**PANK4 (4'-phosphopantetheine phosphatase), Homo sapiens (entries 1 to 223 of 670)**

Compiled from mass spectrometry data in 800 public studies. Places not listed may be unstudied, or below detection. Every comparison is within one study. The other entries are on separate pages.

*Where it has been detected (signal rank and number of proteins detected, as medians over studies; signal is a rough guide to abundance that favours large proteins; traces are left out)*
  SK-MEL-28 cells: no. 660 of 11000 (1 study)
  tumor interstitial fluid: no. 310 of 2200 (1 study)
  cortical organoids: no. 700 of 4900 (4 studies, 590 to 1100)
  iPSC-derived neuronal cells: no. 910 of 7600 (1 study)
  mammary xenograft tumor (Homo sapiens with Mus musculus): no. 1000 of 8100 (1 study)
  CA1 region of hippocampus: no. 850 of 5300 (1 study)
  SaOS-2 cells: no. 980 of 7000 (1 study)
  right atrium: no. 860 of 5200 (2 studies, 680 to 1000)
  prefrontal cortex: no. 1100 of 8500 (1 study)
  stem cell-derived cardiomyocyte aggregates: no. 770 of 4000 (1 study)
  left atrium: no. 980 of 5300 (1 study)
  entorhinal cortex: no. 940 of 4800 (1 study)
  SNU-C5 cells (Homo sapiens with Escherichia coli): no. 1300 of 9100 (1 study)
  perirhinal cortex: no. 980 of 4900 (1 study)
  soleus muscle: no. 980 of 4700 (2 studies, 810 to 1100)
  1321N1 cells: no. 1500 of 11000 (1 study)
  SNU-C5 cells: no. 1300 of 8000 (1 study)
  kidney tubulointerstitium: no. 1200 of 6800 (1 study)
  iPSC-derived retinal pigment epithelium: no. 1300 of 7600 (1 study)
  cholangiocytes: no. 1300 of 7500 (1 study)
  heart left ventricle: no. 1000 of 4300 (4 studies, 950 to 1300)
  retina: no. 1000 of 4100 (2 studies, 740 to 1300)
  midbrain organoids: no. 1100 of 4400 (2 studies, 1000 to 1100)
  white matter: no. 970 of 3600 (3 studies, 790 to 1100)
  iPSC-derived neural cells: no. 1500 of 8300 (1 study)
  urothelial cells (Homo sapiens with BK polyomavirus): no. 1400 of 7500 (1 study)
  HPAC cells: no. 1300 of 6100 (1 study)
  urothelial cells: no. 1500 of 7500 (1 study)
  D283 Med cells: no. 1700 of 9600 (1 study)
  synovial membrane: no. 1400 of 7000 (1 study)
  B cells: no. 1200 of 4400 (2 studies, 940 to 1400)
  osteosarcoma cells: no. 1500 of 7100 (1 study)
  diffuse intrinsic pontine glioma cells: no. 890 of 2600 (1 study)
  Ewing sarcoma cells: no. 1500 of 7300 (1 study)
  UPMM3 cells: no. 1000 of 3200 (1 study)
  A2780 cells: no. 1600 of 7300 (3 studies, 1200 to 3800)
  retinal pigment epithelium: no. 1600 of 7100 (1 study)
  glioma stem cells: no. 1600 of 7000 (3 studies, 400 to 2300)
  left atrial appendage: no. 900 of 2200 (1 study)
  renal proximal tubular epithelial cells: no. 1700 of 7500 (1 study)
  tear fluid: no. 1100 of 3200 (2 studies, 970 to 1200)
  naive T cells: no. 1400 of 5400 (1 study)
  iPSC-derived cortical neurons: no. 1400 of 5500 (2 studies, 810 to 2100)
  LPS141 cells: no. 1600 of 6600 (1 study)
  placenta barrier model: no. 1600 of 7000 (1 study)
  renal proximal tubular epithelial cells (Homo sapiens with BK polyomavirus): no. 1700 of 7500 (1 study)
  NALM-6 cells: no. 1800 of 8100 (1 study)
  UPMM2 cells: no. 1100 of 3000 (1 study)
  KURAMOCHI cells: no. 1400 of 5100 (1 study)
  meibomian gland carcinoma cells: no. 1200 of 3800 (1 study)
  prostate tumor orthograft (Homo sapiens with Mus musculus): no. 1100 of 3000 (1 study)
  OCI-Ly1 cells: no. 1800 of 7900 (1 study)
  MDA-MB-231-LM2 cells: no. 1500 of 5600 (1 study)
  skeletal muscle fibers: no. 970 of 2300 (4 studies, 770 to 1200)
  QBI-293 cells: no. 1700 of 7000 (1 study)
  organotypic epidermis: no. 1700 of 6700 (1 study)
  NCI-H660 cells: no. 2000 of 9500 (1 study)
  RC-K8 cells: no. 1800 of 7800 (1 study)
  memory T cells: no. 1600 of 5500 (1 study)
  temporal cortex: no. 1500 of 4800 (2 studies, 1000 to 1900)
  iPSC-derived dopaminergic neurons: no. 2000 of 8800 (1 study)
  cerebral organoids: no. 1600 of 5700 (8 studies, middle half 1500 to 1800)
  heart: no. 1400 of 4200 (3 studies, 1400 to 1700)
  right ventricle myocardium: no. 1100 of 2600 (1 study)
  mesangial cells: no. 1800 of 6800 (1 study)
  left ventricle: no. 1500 of 5000 (5 studies, 930 to 2200)
  LNCaP AI cells: no. 1800 of 6700 (1 study)
  substantia nigra: no. 1500 of 5000 (2 studies, 1000 to 2000)
  inner annulus fibrosus: no. 680 of 970 (1 study)
  bone marrow mesenchymal stem cells: no. 1800 of 7100 (1 study)
  iPSC-derived neurons: no. 1800 of 6900 (5 studies, 1400 to 3600)
  olfactory bulb: no. 1200 of 3000 (2 studies, 910 to 1500)
  giant cell tumor of bone cells: no. 1900 of 7000 (1 study)
  VCaP cells: no. 1800 of 6300 (2 studies, 1300 to 2300)
  LS180 cells: no. 2400 of 11000 (1 study)
  GP2d cells: no. 1800 of 6200 (1 study)
  reticulocytes: no. 780 of 1200 (1 study)
  NCI-H929 cells: no. 2100 of 8500 (1 study)
  lentoid bodies: no. 2100 of 8700 (1 study)
  testis: no. 1700 of 5700 (1 study)
  skeletal muscle: no. 1200 of 2600 (12 studies, middle half 950 to 1300)
  kidney cortex: no. 1800 of 6200 (1 study)
  PC-3 cells: no. 1900 of 6400 (9 studies, middle half 1500 to 2400)
  sperm: no. 1600 of 4500 (4 studies, 1100 to 3000)
  cerebellum: no. 1400 of 3700 (5 studies, 1300 to 2400)
  medulloblastoma tumor: no. 2100 of 8300 (1 study)
  CD8+ CAR-T cells: no. 1900 of 6400 (1 study)
  BxPC-3 cells: no. 1400 of 3400 (2 studies)
  THP-1 macrophages (Homo sapiens with Vaccinia virus): no. 2000 of 7200 (1 study)
  pancreatic stellate cells: no. 1500 of 4200 (1 study)
  iPSC-derived microglia: no. 1900 of 6700 (2 studies, 1300 to 2500)
  hippocampus: no. 1500 of 4200 (3 studies, 950 to 1600)
  MelJuSo cells: no. 1900 of 6700 (1 study)
  cardiac organoids: no. 1700 of 5200 (2 studies, 1300 to 2100)
  osteoblasts: no. 2000 of 7100 (1 study)
  NIH:OVCAR-3 cells: no. 1700 of 4900 (1 study)
  SK-BR-3 cells: no. 1600 of 4400 (2 studies, 920 to 2300)
  left ventricle myocardium: no. 1300 of 2700 (2 studies)
  CD8+ T cells: no. 1100 of 2100 (1 study)
  telencephalic organoids: no. 1900 of 5900 (1 study)
  brain: no. 1700 of 5100 (3 studies, 620 to 2300)
  kidney: no. 1800 of 5200 (2 studies, 1300 to 2300)
  Caco-2 cells: no. 1900 of 6000 (4 studies, 1300 to 4200)
  medulloblastoma: no. 2200 of 7700 (2 studies, 2100 to 2300)
  Merkel cell carcinoma xenograft tumor (Homo sapiens with Mus musculus): no. 2600 of 11000 (1 study)
  Patu-T cells: no. 1300 of 2800 (1 study)
  CD4+ CAR-T cells: no. 1800 of 5100 (1 study)
  cardiac microtissue: no. 1400 of 3300 (1 study)
  OVCAR-8 cells: no. 2000 of 6300 (2 studies, 1900 to 2100)
  myocardium: no. 1300 of 2800 (1 study)
  type 1 skeletal muscle fibers: no. 1100 of 1900 (1 study)
  hippocampal graft (Homo sapiens with Mus musculus): no. 2200 of 7600 (1 study)
  liver spheroids: no. 2000 of 5900 (1 study)
  MDA-MB-468 cells: no. 2000 of 6200 (4 studies, 1100 to 2500)
  type 2 skeletal muscle fibers: no. 1100 of 1900 (1 study)
  BT-549 cells: no. 2200 of 7000 (3 studies, 1500 to 2400)
  fibroblasts (Homo sapiens with Murine respirovirus): no. 2200 of 7300 (1 study)
  SNU-387 cells: no. 2100 of 6300 (2 studies, 410 to 3700)
  IGROV1 cells: no. 1900 of 5200 (1 study)
  skin mast cells: no. 1400 of 2900 (1 study)
  exocrine pancreas: no. 2100 of 6700 (1 study)
  SKOV3-IP1 cells: no. 2100 of 6300 (1 study)
  induced neurons: no. 2100 of 6700 (4 studies, 1300 to 2800)
  mature monocyte-derived dendritic cells: no. 1600 of 3800 (1 study)
  colon submucosa/wall: no. 1400 of 3000 (1 study)
  tumor pericytes: no. 2000 of 5600 (1 study)
  CaOV3 cells: no. 1900 of 5000 (1 study)
  MCF7 and T47D cells: no. 2300 of 7400 (1 study)
  OVSAHO cells: no. 1900 of 5000 (1 study)
  pancreatic islets: no. 2100 of 5800 (2 studies, 1700 to 2400)
  NCI-H292 cells: no. 2100 of 6000 (1 study)
  hTERT RPE-1 cells: no. 2300 of 7100 (3 studies, 2000 to 3200)
  adrenal gland: no. 2300 of 6900 (2 studies, 2000 to 2500)
  iPSC-derived endothelial cells: no. 2200 of 6700 (1 study)
  fibroblasts: no. 2300 of 7300 (3 studies, 2200 to 4900)
  Mono-Mac-6 cells: no. 2100 of 6000 (1 study)
  kidney tubular epithelial cells: no. 2600 of 9200 (1 study)
  iPSC-derived astrocytes (Homo sapiens with JC polyomavirus): no. 2400 of 7600 (1 study)
  cerebral cortex: no. 2000 of 5500 (4 studies, 1500 to 4200)
  fibroblasts (Homo sapiens with human cytomegalovirus): no. 2200 of 6600 (1 study)
  HFFF-TERT fibroblasts (Homo sapiens with Human betaherpesvirus 5): no. 2300 of 7000 (2 studies, 1500 to 3100)
  glioblastoma stem cells: no. 1600 of 3400 (1 study)
  cervical squamous cell carcinoma cells: no. 2200 of 6300 (1 study)
  NCI-H1568 cells: no. 2300 of 7200 (1 study)
  A673 cells: no. 2100 of 5900 (2 studies, 1500 to 2700)
  frontal lobe: no. 1500 of 2900 (1 study)
  HFFF-TERT fibroblasts: no. 2300 of 6900 (2 studies, 2200 to 2400)
  PeTa cells: no. 1700 of 3700 (1 study)
  COR-L24 cells: no. 2600 of 8500 (1 study)
  mammary epithelial and breast cancer cell lines: no. 1800 of 4300 (1 study)
  iPSC-derived myoblasts: no. 2100 of 5700 (1 study)
  HEK293 Flp-In cells: no. 2600 of 8400 (1 study)
  HFFF-TERT fibroblasts (Homo sapiens with Vaccinia virus): no. 2300 of 6900 (2 studies, 2100 to 2500)
  KBM-7 cells: no. 2500 of 7500 (1 study)
  luminal progenitor cells: no. 2200 of 5800 (1 study)
  neural stem cells: no. 2600 of 8400 (2 studies, 2000 to 3200)
  pleura: no. 2100 of 5500 (1 study)
  monocyte-derived mature dendritic cells (Homo sapiens with Human alphaherpesvirus 1): no. 1800 of 3900 (1 study)
  sensorimotor cortex: no. 1600 of 3200 (1 study)
  middle temporal gyrus: no. 1600 of 3200 (1 study)
  GSC456 glioblastoma stem cells: no. 2400 of 7000 (1 study)
  articular chondrocytes: no. 2400 of 7200 (1 study)
  UPMD2 cells: no. 1600 of 3200 (1 study)
  cancer-associated fibroblasts: no. 2300 of 6700 (2 studies, 2300 to 2400)
  MM6 cells: no. 2200 of 5900 (1 study)
  premotor cortex: no. 1700 of 3700 (1 study)
  HT-1080 cells: no. 2600 of 8200 (3 studies, 2200 to 3300)
  pluripotent stem cell-derived neurons: no. 1800 of 4100 (1 study)
  bone marrow reticulocytes: no. 1200 of 1700 (1 study)
  TT cells: no. 2600 of 8100 (1 study)
  low-grade serous ovarian cancer cells: no. 1700 of 3400 (1 study)
  pancreatic neuroendocrine neoplasm: no. 2400 of 7000 (1 study)
  pancreatic β-like cell spheroids: no. 1400 of 2400 (1 study)
  MEL202 R625G-DEG cells: no. 2600 of 7900 (1 study)
  MFM223 and MDA-MB-231 cells: no. 2400 of 6900 (1 study)
  WaGa cells (Homo sapiens with Merkel cell polyomavirus): no. 1900 of 4200 (1 study)
  iPSC-derived midbrain dopaminergic neurons: no. 2400 of 6800 (2 studies, 2300 to 2500)
  LM2 cells: no. 2500 of 7400 (1 study)
  HFFF-TERT fibroblasts (Homo sapiens with human cytomegalovirus): no. 2200 of 5800 (1 study)
  endothelial cells: no. 1900 of 4300 (1 study)
  iPSC-derived cardiac cells: no. 2500 of 6800 (1 study)
  choroid plexus organoids: no. 2400 of 6300 (1 study)
  kidney tubules: no. 2100 of 5000 (1 study)
  CD4+CCR6+ T cells: no. 2100 of 5000 (1 study)
  GAMG cells: no. 2500 of 7000 (2 studies, 2400 to 2600)
  MOLT-4 cells: no. 2200 of 5600 (2 studies, 2000 to 2500)
  ARPE-19 cells: no. 2700 of 8300 (1 study)
  HFFF2 cells (Homo sapiens with Human betaherpesvirus 5): no. 2500 of 6800 (1 study)
  SK-OV-3 cells: no. 2100 of 4900 (2 studies, 1700 to 2500)
  pericytes: no. 2400 of 6500 (1 study)
  NB1 cells: no. 2800 of 8300 (2 studies, 2100 to 3500)
  brain organoids (Homo sapiens with Oropouche virus): no. 2200 of 5200 (1 study)
  mature monocyte-derived dendritic cells (Homo sapiens with human herpesvirus 1): no. 1900 of 3800 (1 study)
  EGI-1 cells: no. 2300 of 5800 (1 study)
  neural progenitor cells: no. 2600 of 7300 (3 studies, 1400 to 3800)
  monocyte-derived mature dendritic cells: no. 1900 of 3900 (1 study)
  ovarian clear cell carcinoma cells: no. 2400 of 6100 (1 study)
  mesenchymal stem cells: no. 2500 of 6900 (2 studies, 2500 to 2600)
  interventricular septum: no. 2300 of 5400 (1 study)
  HEK293T cells: no. 2400 of 6300 (29 studies, middle half 2000 to 3300)
  Ishikawa cells: no. 2500 of 6800 (1 study)
  muscle-tendon tissue: no. 1700 of 3000 (1 study)
  JeKo-1 cells: no. 2300 of 5500 (1 study)
  skin fibroblasts: no. 2200 of 4900 (4 studies, 1700 to 5600)
  double-positive cells: no. 2400 of 5800 (1 study)
  high-grade glioma: no. 2100 of 4600 (1 study)
  microglia: no. 2700 of 7200 (1 study)
  colorectal cancer organoids: no. 2500 of 6300 (2 studies, 1700 to 3300)
  HL-60 cells: no. 2300 of 5500 (4 studies, 1800 to 3100)
  U1 cells (Homo sapiens with Human immunodeficiency virus 1): no. 2500 of 6400 (1 study)
  dermal lymphatic endothelial cells: no. 2100 of 4600 (1 study)
  monocytes: no. 1700 of 3100 (2 studies, 1600 to 1900)
  HUVEC-CS cells: no. 2400 of 5900 (1 study)
  iris: no. 1700 of 2800 (1 study)
  iPSC-derived astrocytes: no. 2600 of 6900 (3 studies, 300 to 2800)
  hCMEC/D3 cells: no. 2300 of 5500 (2 studies, 1800 to 2800)
  Flp-In 293 cells: no. 2800 of 7700 (1 study)
  lung: no. 2700 of 7300 (4 studies, 2300 to 3700)
  dentate gyrus: no. 2200 of 4900 (1 study)
  cancer cell lines: no. 2700 of 6900 (2 studies, 1900 to 3400)
  brainstem: no. 2000 of 4000 (1 study)
  pericytes (Homo sapiens with Severe acute respiratory syndrome coronavirus 2): no. 2600 of 6500 (1 study)
  differentiated neurons: no. 1800 of 3200 (1 study)